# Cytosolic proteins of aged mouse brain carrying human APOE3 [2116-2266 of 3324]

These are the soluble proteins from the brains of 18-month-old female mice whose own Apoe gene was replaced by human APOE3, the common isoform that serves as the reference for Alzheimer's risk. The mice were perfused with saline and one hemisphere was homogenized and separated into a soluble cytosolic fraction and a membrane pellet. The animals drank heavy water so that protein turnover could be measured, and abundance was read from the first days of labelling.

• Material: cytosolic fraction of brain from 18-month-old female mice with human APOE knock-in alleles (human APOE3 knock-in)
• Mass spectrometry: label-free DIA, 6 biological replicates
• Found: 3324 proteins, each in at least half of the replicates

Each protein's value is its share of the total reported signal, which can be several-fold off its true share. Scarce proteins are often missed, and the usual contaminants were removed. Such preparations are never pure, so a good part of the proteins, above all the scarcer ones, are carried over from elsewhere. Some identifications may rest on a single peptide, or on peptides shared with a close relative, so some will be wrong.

rank	gene_name	accession	description	amount (ppm)	detected_in	known_location
2116	Srpk2	O54781	SRSF protein kinase 2	38	6/6	cytoplasm and nucleus
2117	Cfdp1	O88271	Craniofacial development protein 1	38	6/6	chromosome and centromere
2118	Nudt16	Q6P3D0	U8 snoRNA-decapping enzyme	38	6/6	nucleus and nucleolus
2119	Cntn2	Q61330	Contactin-2	38	3/6	cell membrane
2120	Snrpe	P62305	Small nuclear ribonucleoprotein E	38	3/6	cytoplasm and cytosol
2121	Gstt3	Q99L20	Glutathione S-transferase theta-3	38	6/6	cytoplasm
2122	Dip2a	Q8BWT5	Disco-interacting protein 2 homolog A	38	6/6	cell membrane and mitochondrion
2123	Sarm1	Q6PDS3	NAD(+) hydrolase SARM1	38	6/6	cytoplasm and cell projection
2124	Chm	Q9QXG2	Rab proteins geranylgeranyltransferase component A 1	38	6/6	cytoplasm and cytosol
2125	Brox	Q8K2Q7	BRO1 domain-containing protein BROX	38	6/6	nucleus
2126	Slc44a1	Q6X893	Choline transporter-like protein 1	38	6/6	cell membrane and mitochondrion
2127	Lrba	Q9ESE1	Lipopolysaccharide-responsive and beige-like anchor protein	38	3/6	cell membrane and endoplasmic reticulum
2128	App	P12023	Amyloid-beta precursor protein	38	6/6	cell membrane and membrane
2129	Sirt5	Q8K2C6	NAD-dependent protein deacylase sirtuin-5, mitochondrial	38	6/6	mitochondrion and cytoplasm
2130	Homer3	Q99JP6	Homer protein homolog 3	38	6/6	cytoplasm and postsynaptic density
2131	Ndufv1	Q91YT0	NADH dehydrogenase [ubiquinone] flavoprotein 1, mitochondrial	38	6/6	mitochondrion
2132	Usp9y	F8VPU6	Ubiquitin carboxyl-terminal hydrolase 9Y	38	6/6	
2133	Htra2	Q9JIY5	Serine protease HTRA2, mitochondrial	38	6/6	mitochondrion
2134	Acsl3	Q9CZW4	Fatty acid CoA ligase Acsl3	38	6/6	mitochondrion and peroxisome
2135	Gcdh	Q60759	Glutaryl-CoA dehydrogenase, mitochondrial	38	3/6	mitochondrion
2136	Nfs1	Q9Z1J3	Cysteine desulfurase	38	6/6	mitochondrion
2137	Ubash3b	Q8BGG7	Ubiquitin-associated and SH3 domain-containing protein B	38	6/6	cytoplasm and nucleus
2138	Gstt1	Q64471	Glutathione S-transferase theta-1	38	6/6	cytoplasm and nucleus
2139	Csnk1d	Q9DC28	Casein kinase I isoform delta	38	6/6	cytoplasm and nucleus
2140	Bzw2	Q91VK1	eIF5-mimic protein 1	37	6/6	cytoplasm
2141	Nomo1	Q6GQT9	BOS complex subunit NOMO1	37	6/6	endoplasmic reticulum
2142	Actn1	Q7TPR4	Alpha-actinin-1	37	6/6	cytoplasm and cytoskeleton
2143	Pitpnb	P53811	Phosphatidylinositol transfer protein beta isoform	37	6/6	Golgi and endoplasmic reticulum
2144	Clic4	Q9QYB1	Chloride intracellular channel protein 4	37	6/6	cytoplasm and cytoskeleton
2145	Cpt2	P52825	Carnitine O-palmitoyltransferase 2, mitochondrial	37	6/6	mitochondrion
2146	Rabgef1	Q9JM13	Rab5 GDP/GTP exchange factor	37	6/6	cytoplasm and early endosome
2147	Papss1	Q60967	Bifunctional 3'-phosphoadenosine 5'-phosphosulfate synthase 1	37	6/6	
2148	Nf1	Q04690	Neurofibromin	37	6/6	nucleus and nucleolus
2149	M6pr	P24668	Cation-dependent mannose-6-phosphate receptor	37	6/6	lysosome
2150	Cdh13	Q9WTR5	Cadherin-13	37	3/6	cell membrane and cytoplasm
2151	Flot1	O08917	Flotillin-1	37	6/6	cell membrane and endosome
2152	Rpl22l1	Q9D7S7	Ribosomal protein eL22-like 1	37	6/6	
2153	Rimoc1	Q8BR90	RAB7A-interacting MON1-CCZ1 complex subunit 1	37	6/6	cytoplasm and cytosol
2154	Trappc1	Q5NCF2	Trafficking protein particle complex subunit 1	37	6/6	Golgi and endoplasmic reticulum
2155	Hdlbp	Q8VDJ3	Vigilin	37	6/6	cytoplasm and nucleus
2156	Rin1	Q921Q7	Ras and Rab interactor 1	37	6/6	cytoplasm and membrane
2157	Aass	Q99K67	Alpha-aminoadipic semialdehyde synthase, mitochondrial	37	6/6	mitochondrion
2158	Ero1a	Q8R180	ERO1-like protein alpha	37	6/6	endoplasmic reticulum and Golgi
2159	Purg	Q8R4E6	Purine-rich element-binding protein gamma	37	6/6	nucleus
2160	Adgrl1	Q80TR1	Adhesion G protein-coupled receptor L1	37	6/6	cell membrane and cell projection
2161	Hdhd3	Q9CYW4	Haloacid dehalogenase-like hydrolase domain-containing protein 3	37	6/6	
2162	Nedd4l	Q8CFI0	E3 ubiquitin-protein ligase NEDD4-like	37	6/6	cytoplasm and Golgi
2163	Cavin1	O54724	Caveolae-associated protein 1	37	6/6	membrane and caveola
2164	Cox5b	P19536	Cytochrome c oxidase subunit 5B, mitochondrial	37	3/6	mitochondrion
2165	Trim9	Q8C7M3	E3 ubiquitin-protein ligase TRIM9	37	6/6	cytoplasm and cell projection
2166	Vps36	Q91XD6	Vacuolar protein-sorting-associated protein 36	37	6/6	cytoplasm and endosome
2167	Camsap3	Q80VC9	Calmodulin-regulated spectrin-associated protein 3	37	6/6	cytoplasm and cytoskeleton
2168	Flad1	Q8R123	FAD synthase	37	6/6	cytoplasm
2169	Lamtor1	Q9CQ22	Ragulator complex protein LAMTOR1	37	6/6	lysosome and late endosome membrane
2170	Uggt1	Q6P5E4	UDP-glucose:glycoprotein glucosyltransferase 1	37	6/6	endoplasmic reticulum
2171	Xdh	Q00519	Xanthine dehydrogenase/oxidase	37	6/6	cytoplasm and peroxisome
2172	Anks1b	Q8BIZ1	Ankyrin repeat and sterile alpha motif domain-containing protein 1B	37	6/6	cytoplasm and nucleus
2173	Btf3	Q64152	Transcription factor BTF3	37	6/6	cytoplasm and nucleus
2174	Eif5b	Q05D44	Eukaryotic translation initiation factor 5B	37	6/6	cytoplasm
2175	Smarcc2	Q6PDG5	SWI/SNF complex subunit SMARCC2	37	6/6	nucleus
2176	Amdhd2	Q8JZV7	N-acetylglucosamine-6-phosphate deacetylase	36	6/6	
2177	Fxn	O35943	Frataxin, mitochondrial	36	3/6	mitochondrion and cytoplasm
2178	Dmd	P11531	Dystrophin	36	6/6	cell membrane and sarcolemma
2179	Lpgat1	Q91YX5	Acyl-CoA:lysophosphatidylglycerol acyltransferase 1	36	6/6	endoplasmic reticulum
2180	Eif2b2	Q99LD9	Translation initiation factor eIF2B subunit beta	36	6/6	cytoplasm and cytosol
2181	Gria2	P23819	Glutamate receptor 2	36	6/6	cell membrane and postsynaptic cell membrane
2182	Grpel1	Q99LP6	GrpE protein homolog 1, mitochondrial	36	6/6	mitochondrion
2183	Cep170b	Q80U49	Centrosomal protein of 170 kDa protein B	36	6/6	cytoplasm and cytoskeleton
2184	Ank3	G5E8K5	Ankyrin-3	36	6/6	cytoplasm and cytoskeleton
2185	Vps4b	P46467	Vacuolar protein sorting-associated protein 4B	36	3/6	late endosome membrane
2186	Eef1e1	Q9D1M4	Eukaryotic translation elongation factor 1 epsilon-1	36	6/6	cytoplasm and nucleus
2187	Gstp2	P46425	Glutathione S-transferase P 2	36	6/6	
2188	Ripor1	Q68FE6	Rho family-interacting cell polarization regulator 1	36	6/6	cytoplasm and Golgi
2189	Slc24a2	Q8BUN9	Sodium/potassium/calcium exchanger 2	36	6/6	cell membrane
2190	Srsf1	Q6PDM2	Serine/arginine-rich splicing factor 1	36	3/6	cytoplasm and nucleus
2191	Nt5c3a	Q9D020	Cytosolic 5'-nucleotidase 3A	36	6/6	cytoplasm
2192	Tns3	Q5SSZ5	Tensin-3	36	6/6	cell junction and focal adhesion
2193	Hebp2	Q9WU63	Heme-binding protein 2	36	6/6	cytoplasm and mitochondrion
2194	Ubr3	Q5U430	E3 ubiquitin-protein ligase UBR3	36	3/6	membrane
2195	Tsfm	Q9CZR8	Elongation factor Ts, mitochondrial	36	6/6	mitochondrion
2196	Src	P05480	Proto-oncogene tyrosine-protein kinase Src	36	6/6	cell membrane and mitochondrion
2197	Prrc2c	Q3TLH4	Protein PRRC2C	36	6/6	cytoplasm and stress granule
2198	Mecr	Q9DCS3	Enoyl-[acyl-carrier-protein] reductase, mitochondrial	36	6/6	mitochondrion
2199	Pde4a	O89084	3',5'-cyclic-AMP phosphodiesterase 4A	36	6/6	cytoplasm and cytosol
2200	Dcxr	Q91X52	L-xylulose reductase	36	6/6	membrane and apical cell membrane
2201	Fdxr	Q61578	NADPH:adrenodoxin oxidoreductase, mitochondrial	36	6/6	mitochondrion
2202	Ppp6r3	Q922D4	Serine/threonine-protein phosphatase 6 regulatory subunit 3	36	6/6	cytoplasm and nucleus
2203	Serpinb1b	Q8VHP7	Leukocyte elastase inhibitor B	36	6/6	cytoplasm
2204	Adrm1	Q9JKV1	Proteasomal ubiquitin receptor ADRM1	36	6/6	cytoplasm and nucleus
2205	Pls1	Q3V0K9	Plastin-1	35	6/6	cytoplasm and cell projection
2206	Stx6	Q9JKK1	Syntaxin-6	35	6/6	Golgi and recycling endosome membrane
2207	Lmcd1	Q8VEE1	LIM and cysteine-rich domains protein 1	35	6/6	cytoplasm and nucleus
2208	Stx16	Q8BVI5	Syntaxin-16	35	6/6	Golgi
2209	Agfg1	Q8K2K6	Arf-GAP domain and FG repeat-containing protein 1	35	6/6	nucleus and cytoplasmic vesicle
2210	Ppfia2	Q8BSS9	Liprin-alpha-2	35	6/6	cytoplasm and cell surface
2211	Nudcd1	Q6PIP5	NudC domain-containing protein 1	35	6/6	cytoplasm and nucleus
2212	Nucks1	Q80XU3	Nuclear ubiquitous casein and cyclin-dependent kinase substrate 1	35	6/6	nucleus and chromosome
2213	Srrm2	Q8BTI8	Serine/arginine repetitive matrix protein 2	35	6/6	nucleus
2214	Lztfl1	Q9JHQ5	Leucine zipper transcription factor-like protein 1	35	6/6	cytoplasm
2215	Cmbl	Q8R1G2	Carboxymethylenebutenolidase homolog	35	6/6	cytoplasm and cytosol
2216	Ube2z	Q3UE37	Ubiquitin-conjugating enzyme E2 Z	35	6/6	cytoplasm and nucleus
2217	Exoc7	O35250	Exocyst complex component 7	35	6/6	cytoplasm and cytosol
2218	Pik3c3	Q6PF93	Phosphatidylinositol 3-kinase catalytic subunit type 3	35	6/6	midbody and late endosome
2219	Slc27a1	Q60714	Long-chain fatty acid transport protein 1	35	6/6	cell membrane and mitochondrion
2220	Serpina3m	Q03734	Serine protease inhibitor A3M	35	6/6	secreted
2221	Uckl1	Q91YL3	Uridine-cytidine kinase-like 1	35	6/6	cytoplasm and nucleus
2222	Rlbp1	Q9Z275	Retinaldehyde-binding protein 1	35	6/6	cytoplasm
2223	Lamp2	P17047	Lysosome-associated membrane glycoprotein 2	35	6/6	lysosome and endosome membrane
2224	Txndc5	Q91W90	Thioredoxin domain-containing protein 5	35	6/6	endoplasmic reticulum
2225	Cad	B2RQC6	Multifunctional protein CAD	35	6/6	cytoplasm and nucleus
2226	Uprt	B1AVZ0	Uracil phosphoribosyltransferase homolog	35	6/6	cytoplasm and nucleus
2227	Kcna1	P16388	Potassium voltage-gated channel subfamily A member 1	35	3/6	cell membrane and cell projection
2228	Isca1	Q9D924	Iron-sulfur cluster assembly 1 homolog, mitochondrial	34	6/6	mitochondrion
2229	Dpp10	Q6NXK7	Inactive dipeptidyl peptidase 10	34	6/6	cell membrane
2230	Kpna4	O35343	Importin subunit alpha-3	34	6/6	cytoplasm and nucleus
2231	Gucy1a1	Q9ERL9	Guanylate cyclase soluble subunit alpha-1	34	6/6	cytoplasm
2232	Lsm8	Q6ZWM4	U6 snRNA-associated Sm-like protein LSm8	34	6/6	nucleus
2233	Rbm8a	Q9CWZ3	RNA-binding protein 8A	34	6/6	nucleus and cytoplasm
2234	Cfap418	Q3UJP5	Cilia- and flagella-associated protein 418	34	6/6	cytoplasm and photoreceptor inner segment
2235	Copg2	Q9QXK3	Coatomer subunit gamma-2	34	6/6	cytoplasm and cytosol
2236	Cutc	Q9D8X1	Copper homeostasis protein cutC homolog	34	6/6	cytoplasm and nucleus
2237	Scly	Q9JLI6	Selenocysteine lyase	34	6/6	cytoplasm and cytosol
2238	Metap2	O08663	Methionine aminopeptidase 2	34	6/6	cytoplasm
2239	Elp1	Q7TT37	Elongator complex protein 1	34	6/6	cytoplasm and nucleus
2240	Mvk	Q9R008	Mevalonate kinase	34	6/6	cytoplasm and peroxisome
2241	Stim1	P70302	Stromal interaction molecule 1	34	6/6	cell membrane and endoplasmic reticulum
2242	Gpcpd1	Q8C0L9	Glycerophosphocholine phosphodiesterase GPCPD1	34	3/6	cytoplasm and cytosol
2243	Clpp	O88696	ATP-dependent Clp protease proteolytic subunit, mitochondrial	34	6/6	mitochondrion
2244	Otud6b	Q8K2H2	Deubiquitinase OTUD6B	34	6/6	
2245	Calcoco1	Q8CGU1	Calcium-binding and coiled-coil domain-containing protein 1	34	6/6	cytoplasm and nucleus
2246	Pitpnm2	Q6ZPQ6	Membrane-associated phosphatidylinositol transfer protein 2	34	6/6	endomembrane system and cytoplasm
2247	Zyx	Q62523	Zyxin	34	6/6	cytoplasm and cytoskeleton
2248	Tmx1	Q8VBT0	Thioredoxin-related transmembrane protein 1	34	6/6	endoplasmic reticulum and mitochondrion
2249	Hace1	Q3U0D9	E3 ubiquitin-protein ligase HACE1	34	6/6	Golgi and cytoplasm
2250	Galm	Q8K157	Galactose mutarotase	34	6/6	cytoplasm
2251	Snx6	Q6P8X1	Sorting nexin-6	34	6/6	early endosome membrane and cytoplasmic vesicle
2252	Akt2	Q60823	RAC-beta serine/threonine-protein kinase	34	6/6	cytoplasm and nucleus
2253	Mcee	Q9D1I5	Methylmalonyl-CoA epimerase, mitochondrial	34	6/6	mitochondrion
2254	Chp1	P61022	Calcineurin B homologous protein 1	33	6/6	nucleus and cytoplasm
2255	Usp19	Q3UJD6	Ubiquitin carboxyl-terminal hydrolase 19	33	6/6	endoplasmic reticulum
2256	Rraga	Q80X95	Ras-related GTP-binding protein A	33	3/6	cytoplasm and nucleus
2257	Mri1	Q9CQT1	Methylthioribose-1-phosphate isomerase	33	6/6	cytoplasm and nucleus
2258	Fbxo3	Q9DC63	F-box only protein 3	33	6/6	nucleus
2259	Adi1	Q99JT9	Acireductone dioxygenase	33	6/6	cytoplasm and nucleus
2260	Sec23ip	Q6NZC7	SEC23-interacting protein	33	6/6	cytoplasmic vesicle and copii-coated vesicle membrane
2261	Rundc3a	O08576	RUN domain-containing protein 3A	33	6/6	
2262	Samhd1	Q60710	Deoxynucleoside triphosphate triphosphohydrolase SAMHD1	33	6/6	nucleus and chromosome
2263	Tspan7	Q62283	Tetraspanin-7	33	3/6	membrane
2264	Exoc4	O35382	Exocyst complex component 4	33	6/6	midbody and midbody ring
2265	Ptbp1	P17225	Polypyrimidine tract-binding protein 1	33	6/6	nucleus
2266	Edf1	Q9JMG1	Endothelial differentiation-related factor 1	33	6/6	cytoplasm and nucleus